C4B63_25g105 (Putative ATP-dependent helicase) in Trypanosoma cruzi [A0A2V2VF05]

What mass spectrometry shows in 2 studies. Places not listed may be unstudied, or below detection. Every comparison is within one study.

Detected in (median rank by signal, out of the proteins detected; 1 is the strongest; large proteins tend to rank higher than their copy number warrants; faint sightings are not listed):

* cultured cells  rank 1200 of 3200 (1 study)
* cultured cells (Trypanosoma cruzi with Rattus norvegicus)  rank 1700 of 3100 (1 study)

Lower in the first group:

* metacyclic trypomastigotes vs epimastigotes [Trypanosoma cruzi Sylvio X10 metacyclic trypomastigotes purified from culture vs Trypanosoma cruzi Sylvio X10 epimastigotes from axenic culture]: 1.4× (n=4)
* amastigotes vs epimastigotes [Trypanosoma cruzi Sylvio X10 amastigotes purified from infected H9-C2 cardiomyocyte cultures vs Trypanosoma cruzi Sylvio X10 epimastigotes from axenic culture]: 1.7× (n=4)

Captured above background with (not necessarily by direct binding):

* eIF4E3-GFP pull-down vs GFP alone, nutritional stress [tag pull-downs from Trypanosoma cruzi Dm28c epimastigotes expressing GFP-tagged proteins]: quantified only in E3-GFP stress (n=3)